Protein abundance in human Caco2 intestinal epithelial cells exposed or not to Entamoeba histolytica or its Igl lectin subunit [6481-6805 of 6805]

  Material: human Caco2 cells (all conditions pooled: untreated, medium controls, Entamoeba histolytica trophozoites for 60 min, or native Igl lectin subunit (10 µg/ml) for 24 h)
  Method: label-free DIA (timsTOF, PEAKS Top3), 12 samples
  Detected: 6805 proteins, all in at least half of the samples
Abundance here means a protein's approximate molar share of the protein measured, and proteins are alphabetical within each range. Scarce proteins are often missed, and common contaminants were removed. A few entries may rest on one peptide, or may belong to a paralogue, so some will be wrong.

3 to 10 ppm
symbol	protein name
A9Z1Z3	
ABHD12	Lysophosphatidylserine lipase ABHD12
ABI3BP	Target of Nesh-SH3
ACOT8	Acyl-coenzyme A thioesterase 8
ACP2	Lysosomal acid phosphatase
ACTR1B	Beta-centractin
ACYP2	Acylphosphatase-2
ADSS1	Adenylosuccinate synthetase isozyme 1
AGAP1	Arf-GAP with GTPase, ANK repeat and PH domain-containing protein 1
AK5	Adenylate kinase isoenzyme 5
ALDH3A1	Aldehyde dehydrogenase, dimeric NADP-preferring
ALG13	UDP-N-acetylglucosamine transferase subunit ALG13
ALG8	Dolichyl pyrophosphate Glc1Man9GlcNAc2 alpha-1,3-glucosyltransferase
ALPK1	Alpha-protein kinase 1
ANKRD16	Ankyrin repeat domain-containing protein 16
ANKRD44	Serine/threonine-protein phosphatase 6 regulatory ankyrin repeat subunit B
ANKRD54	Ankyrin repeat domain-containing protein 54
ANKS3	Ankyrin repeat and SAM domain-containing protein 3
AP1S3	AP-1 complex subunit sigma-3
APBB2	Amyloid beta precursor protein binding family B member 2
ARHGDIB	Rho GDP-dissociation inhibitor 2
ARMH3	Armadillo-like helical domain-containing protein 3
ATP10B	Phospholipid-transporting ATPase VB
ATP2C1	Calcium-transporting ATPase type 2C member 1
ATXN7	Ataxin-7
B3GLCT	Beta-1,3-glucosyltransferase
BARD1	BRCA1-associated RING domain protein 1
BCL7B	B-cell CLL/lymphoma 7 protein family member B
BIN2	Bridging integrator 2
BMP2K	BMP-2-inducible protein kinase
BOLA1	BolA-like protein 1
BRD9	Bromodomain-containing protein 9
C14orf93	Uncharacterized protein C14orf93
C15orf40	UPF0235 protein C15orf40
C16orf87	UPF0547 protein C16orf87
C6orf47	Uncharacterized protein C6orf47
CAVIN1	Caveolae-associated protein 1
CCDC127	Coiled-coil domain-containing protein 127
CCDC138	Coiled-coil domain-containing protein 138
CCDC27	Coiled-coil domain-containing protein 27
CDCA8	Borealin
CHCHD10	Coiled-coil-helix-coiled-coil-helix domain-containing protein 10, mitochondrial
CHCHD4	Mitochondrial intermembrane space import and assembly protein 40
CHCHD7	Coiled-coil-helix-coiled-coil-helix domain-containing protein 7
CHRAC1	Chromatin accessibility complex protein 1
CNOT7	CCR4-NOT transcription complex subunit 7
CNPY4	Protein canopy homolog 4
COMTD1	Catechol O-methyltransferase domain-containing protein 1
COPRS	Coordinator of PRMT5 and differentiation stimulator
CSNK1G1	Casein kinase I isoform gamma-1
CTDSPL2	CTD small phosphatase-like protein 2
CTNNBIP1	Beta-catenin-interacting protein 1
CTSV	Cathepsin L2
DDA1	DET1- and DDB1-associated protein 1
DDHD1	Phospholipase DDHD1
DENND3	DENN domain-containing protein 3
DHDH	Trans-1,2-dihydrobenzene-1,2-diol dehydrogenase
DHRS7	Dehydrogenase/reductase SDR family member 7
DNAJB12	DnaJ homolog subfamily B member 12
DNAJC24	DnaJ homolog subfamily C member 24
DPH5	Diphthine methyl ester synthase
DPY19L1	Protein C-mannosyl-transferase DPY19L1
DTL	Denticleless protein homolog
DTWD2	tRNA-uridine aminocarboxypropyltransferase 2
DYNC1I1	Cytoplasmic dynein 1 intermediate chain 1
DYNLL2	Dynein light chain 2, cytoplasmic
EBI3	Interleukin-27 subunit beta
ECHDC3	Enoyl-CoA hydratase domain-containing protein 3, mitochondrial
ELF1	ETS-related transcription factor Elf-1
ENGASE	Cytosolic endo-beta-N-acetylglucosaminidase
ESRP1	Epithelial splicing regulatory protein 1
FBXL4	F-box/LRR-repeat protein 4
FKBP14	Peptidyl-prolyl cis-trans isomerase FKBP14
FOXJ3	Forkhead box protein J3
FRA10AC1	Protein FRA10AC1
FSIP2	Fibrous sheath-interacting protein 2
GEMIN8	Gem-associated protein 8
GFAP	Glial fibrillary acidic protein
GLIS2	Zinc finger protein GLIS2
GNA12	Guanine nucleotide-binding protein subunit alpha-12
GOLGA7	Golgin subfamily A member 7
GOLT1B	Vesicle transport protein GOT1B
GOSR2	Golgi SNAP receptor complex member 2
GPSM1	G-protein-signaling modulator 1
GTF2E2	Transcription initiation factor IIE subunit beta
GTPBP8	GTP-binding protein 8
H2AC21	Histone H2A type 2-B
H4C7	Histone H4-like protein type G
HAS1	Hyaluronan synthase 1
HDAC10	Polyamine deacetylase HDAC10
HMGN3	High mobility group nucleosome-binding domain-containing protein 3
HSP90AB3P	Putative heat shock protein HSP 90-beta-3
HSP90B2P	Putative endoplasmin-like protein
IFI16	Gamma-interferon-inducible protein 16
IFRD2	Interferon-related developmental regulator 2
IGF1R	Insulin-like growth factor 1 receptor
INO80C	INO80 complex subunit C
ITGB5	Integrin beta-5
JADE3	Protein Jade-3
KCNJ2	Inward rectifier potassium channel 2
KLHL12	Kelch-like protein 12
KLHL9	Kelch-like protein 9
KMT2B	Histone-lysine N-methyltransferase 2B
KRI1	Protein KRI1 homolog
L3MBTL3	Lethal(3)malignant brain tumor-like protein 3
LIN54	Protein lin-54 homolog
LIPT2	Octanoyl-[acyl-carrier-protein]:protein N-octanoyltransferase LIPT2, mitochondrial
LZTR1	Leucine-zipper-like transcriptional regulator 1
MAP3K9	Mitogen-activated protein kinase kinase kinase 9
MAPK12	Mitogen-activated protein kinase 12
MCTP2	Multiple C2 and transmembrane domain-containing protein 2
MCUR1	Mitochondrial calcium uniporter regulator 1
MED17	Mediator of RNA polymerase II transcription subunit 17
METTL15	12S rRNA N(4)-cytidine methyltransferase METTL15
MFAP1	Microfibrillar-associated protein 1
MFHAS1	Malignant fibrous histiocytoma-amplified sequence 1
MICAL1	[F-actin]-monooxygenase MICAL1
MKNK1	MAP kinase-interacting serine/threonine-protein kinase 1
MRFAP1	MORF4 family-associated protein 1
MRPL40	Large ribosomal subunit protein mL40
MRPL42	Large ribosomal subunit protein mL42
MRPS18C	Small ribosomal subunit protein bS18m
MTF2	Metal-response element-binding transcription factor 2
MUL1	Mitochondrial ubiquitin ligase activator of NFKB 1
NAB2	NGFI-A-binding protein 2
NEDD1	Protein NEDD1
NLRP5	NACHT, LRR and PYD domains-containing protein 5
NOL11	Nucleolar protein 11
NOL3	Nucleolar protein 3
NUDT18	8-oxo-dGDP phosphatase NUDT18
PARP4	Protein mono-ADP-ribosyltransferase PARP4
PBX3	Pre-B-cell leukemia transcription factor 3
PCBP4	Poly(rC)-binding protein 4
PDE6D	Retinal rod rhodopsin-sensitive cGMP 3',5'-cyclic phosphodiesterase subunit delta
PEX13	Peroxisomal membrane protein PEX13
PHRF1	PHD and RING finger domain-containing protein 1
PIAS1	E3 SUMO-protein ligase PIAS1
PIGO	GPI ethanolamine phosphate transferase 3, catalytic subunit
PIGU	GPI-anchor transamidase component PIGU
PIPSL	Putative PIP5K1A and PSMD4-like protein
PLGRKT	Plasminogen receptor (KT)
POLR1H	DNA-directed RNA polymerase I subunit RPA12
POLR2F	DNA-directed RNA polymerases I, II, and III subunit RPABC2
POLR2K	DNA-directed RNA polymerases I, II, and III subunit RPABC4
POLR3B	DNA-directed RNA polymerase III subunit RPC2
POP5	Ribonuclease P/MRP protein subunit POP5
PPIAL4C	Peptidyl-prolyl cis-trans isomerase A-like 4C
PPIAL4G	Peptidyl-prolyl cis-trans isomerase A-like 4G
PPIP5K1	Inositol hexakisphosphate and diphosphoinositol-pentakisphosphate kinase 1
PPP2R5B	Serine/threonine-protein phosphatase 2A 56 kDa regulatory subunit beta isoform
PPP3R2	Calcineurin subunit B type 2
PRKAA2	5'-AMP-activated protein kinase catalytic subunit alpha-2
PRR13	Proline-rich protein 13
PRR15L	Proline-rich protein 15-like protein
PTK2B	Protein-tyrosine kinase 2-beta
R3HCC1	R3H and coiled-coil domain-containing protein 1
RAB11FIP4	Rab11 family-interacting protein 4
RAB27B	Ras-related protein Rab-27B
RAB3A	Ras-related protein Rab-3A
RAB44	Ras-related protein Rab-44
RAD51	DNA repair protein RAD51 homolog 1
RASSF7	Ras association domain-containing protein 7
RBFOX2	RNA binding protein fox-1 homolog 2
RBPMS	RNA-binding protein with multiple splicing
RBSN	Rabenosyn-5
RERE	Arginine-glutamic acid dipeptide repeats protein
RFWD3	E3 ubiquitin-protein ligase RFWD3
RHOBTB2	Rho-related BTB domain-containing protein 2
RMI2	RecQ-mediated genome instability protein 2
RNF123	E3 ubiquitin-protein ligase RNF123
RNF126	E3 ubiquitin-protein ligase RNF126
RPL26L1	Ribosomal protein uL24-like
RPL36A	Large ribosomal subunit protein eL42
RRAGB	Ras-related GTP-binding protein B
RSRC1	Serine/Arginine-related protein 53
RTTN	Rotatin
SAMD4B	Protein Smaug homolog 2
SAMD9	Sterile alpha motif domain-containing protein 9
SAP130	Histone deacetylase complex subunit SAP130
SBNO2	Protein strawberry notch homolog 2
SCAF8	SR-related and CTD-associated factor 8
SCAI	Protein SCAI
SEC61G	Protein transport protein Sec61 subunit gamma
SENP8	Sentrin-specific protease 8
SEPHS2	Selenide, water dikinase 2
SHANK3	SH3 and multiple ankyrin repeat domains protein 3
SHC1	SHC-transforming protein 1
SHOC2	Leucine-rich repeat protein SHOC-2
SIRT6	NAD-dependent protein deacylase sirtuin-6
SKOR1	SKI family transcriptional corepressor 1
SLC16A3	Monocarboxylate transporter 4
SLC25A1	Tricarboxylate transport protein, mitochondrial
SLC43A2	Large neutral amino acids transporter small subunit 4
SLC44A1	Choline transporter-like protein 1
SMURF1	E3 ubiquitin-protein ligase SMURF1
SNUPN	Snurportin-1
SOS2	Son of sevenless homolog 2
SPIDR	DNA repair-scaffolding protein
SRFBP1	Serum response factor-binding protein 1
SSH1	Protein phosphatase Slingshot homolog 1
STX4	Syntaxin-4
SYF2	Pre-mRNA-splicing factor SYF2
TADA2A	Transcriptional adapter 2-alpha
TAP2	Antigen peptide transporter 2
TATDN3	Deoxyribonuclease TATDN3
TBC1D10A	TBC1 domain family member 10A
TCEAL2	Transcription elongation factor A protein-like 2
TCERG1L	Transcription elongation regulator 1-like protein
TCHH	Trichohyalin
TDRKH	Tudor and KH domain-containing protein
TEDC1	Tubulin epsilon and delta complex protein 1
TJAP1	Tight junction-associated protein 1
TLCD5	TLC domain-containing protein 5
TMEM181	Transmembrane protein 181
TMEM209	Transmembrane protein 209
TMTC3	Protein O-mannosyl-transferase TMTC3
TNIK	TRAF2 and NCK-interacting protein kinase
TRAF1	TNF receptor-associated factor 1
TRPM1	Transient receptor potential cation channel subfamily M member 1
TTC9C	Tetratricopeptide repeat protein 9C
TXNIP	Thioredoxin-interacting protein
UPRT	Uracil phosphoribosyltransferase homolog
USF2	Upstream stimulatory factor 2
UXT	Protein UXT
VAMP5	Vesicle-associated membrane protein 5
YY1	Transcriptional repressor protein YY1
ZC3H12C	Probable ribonuclease ZC3H12C
ZMYND15	Zinc finger MYND domain-containing protein 15
ZNF22	Zinc finger protein 22
ZNF382	Zinc finger protein 382
ZNF683	Tissue-resident T-cell transcription regulator protein ZNF683
ZNF701	Zinc finger protein 701
ZNG1B	Zinc-regulated GTPase metalloprotein activator 1B
ZUP1	Zinc finger-containing ubiquitin peptidase 1

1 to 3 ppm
gene name	name
ADAM9	Disintegrin and metalloproteinase domain-containing protein 9
ANXA8L1	Annexin A8-like protein 1
APOL2	Apolipoprotein L2
AREL1	Apoptosis-resistant E3 ubiquitin protein ligase 1
C5orf24	UPF0461 protein C5orf24
CAMK1	Calcium/calmodulin-dependent protein kinase type 1
CBLB	E3 ubiquitin-protein ligase CBL-B
CDA	Cytidine deaminase
CHMP4C	Charged multivesicular body protein 4c
CHPF	Chondroitin sulfate synthase 2
CHST11	Carbohydrate sulfotransferase 11
CNIH4	Protein cornichon homolog 4
CRTAP	Cartilage-associated protein
DCP1A	mRNA-decapping enzyme 1A
DCP1B	mRNA-decapping enzyme 1B
DECR2	Peroxisomal 2,4-dienoyl-CoA reductase [(3E)-enoyl-CoA-producing]
DHRS13	Dehydrogenase/reductase SDR family member 13
DIXDC1	Dixin
ELOF1	Transcription elongation factor 1 homolog
EMSY	BRCA2-interacting transcriptional repressor EMSY
ERI3	ERI1 exoribonuclease 3
FOLH1B	Putative N-acetylated-alpha-linked acidic dipeptidase
FOXK2	Forkhead box protein K2
FZR1	Fizzy-related protein homolog
GLS2	Glutaminase liver isoform, mitochondrial
GNAI1	Guanine nucleotide-binding protein G(i) subunit alpha-1
GPRIN1	G protein-regulated inducer of neurite outgrowth 1
GYS2	Glycogen [starch] synthase, liver
HJURP	Holliday junction recognition protein
HMGN5	High mobility group nucleosome-binding domain-containing protein 5
HSP90AA2P	Heat shock protein HSP 90-alpha A2
INPP5D	Phosphatidylinositol 3,4,5-trisphosphate 5-phosphatase 1
KIF2B	Kinesin-like protein KIF2B
LIX1L	LIX1-like protein
LMAN2L	VIP36-like protein
LRRC41	Leucine-rich repeat-containing protein 41
MAPK13	Mitogen-activated protein kinase 13
MAPRE3	Microtubule-associated protein RP/EB family member 3
MED11	Mediator of RNA polymerase II transcription subunit 11
MLXIPL	Carbohydrate-responsive element-binding protein
MTARC1	Mitochondrial amidoxime-reducing component 1
NABP2	SOSS complex subunit B1
NDUFAF5	Arginine-hydroxylase NDUFAF5, mitochondrial
NLRC5	Protein NLRC5
PDILT	Protein disulfide-isomerase-like protein of the testis
PRDM2	PR domain zinc finger protein 2
PRKAG2	5'-AMP-activated protein kinase subunit gamma-2
PROSER1	Proline and serine-rich protein 1
PTP4A1	Protein tyrosine phosphatase type IVA 1
RAB28	Ras-related protein Rab-28
RBM33	RNA-binding protein 33
REEP3	Receptor expression-enhancing protein 3
RIC8B	Chaperone Ric-8B
RNF34	E3 ubiquitin-protein ligase RNF34
RSBN1L	Lysine-specific demethylase RSBN1L
RXRA	Retinoic acid receptor RXR-alpha
SCAF4	SR-related and CTD-associated factor 4
SEC14L1	SEC14-like protein 1
SESN3	Sestrin-3
SKIL	Ski-like protein
SMOX	Spermine oxidase
SNRPN	Small nuclear ribonucleoprotein-associated protein N
TBC1D1	TBC1 domain family member 1
TIMM10B	Mitochondrial import inner membrane translocase subunit Tim10 B
TKTL1	Transketolase-like protein 1
TMCO4	Transmembrane and coiled-coil domain-containing protein 4
TMSB4Y	Thymosin beta-4, Y-chromosomal
TOM1L2	TOM1-like protein 2
TRMT61B	tRNA (adenine(58)-N(1))-methyltransferase, mitochondrial
TSC1	Hamartin
TUBA8	Tubulin alpha-8 chain
UIMC1	BRCA1-A complex subunit RAP80
WWC2	Protein WWC2
ZC3H7A	Zinc finger CCCH domain-containing protein 7A
ZFYVE1	Zinc finger FYVE domain-containing protein 1
ZHX3	Zinc fingers and homeoboxes protein 3
ZMAT2	Zinc finger matrin-type protein 2
ZNF114	Zinc finger protein 114
ZNF281	Zinc finger protein 281
ZNF519	Zinc finger protein 519
ZNF595	Zinc finger protein 595
ZNF732	Zinc finger protein 732
ZNF891	Zinc finger protein 891
ZNF92	Zinc finger protein 92

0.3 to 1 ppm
symbol	protein
ACTL6B	Actin-like protein 6B
DGCR6L	Protein DGCR6L
ETV6	Transcription factor ETV6
NEDD9	Enhancer of filamentation 1
PBX2	Pre-B-cell leukemia transcription factor 2
SNRPB	Small nuclear ribonucleoprotein-associated proteins B and B'
TUBG2	Tubulin gamma-2 chain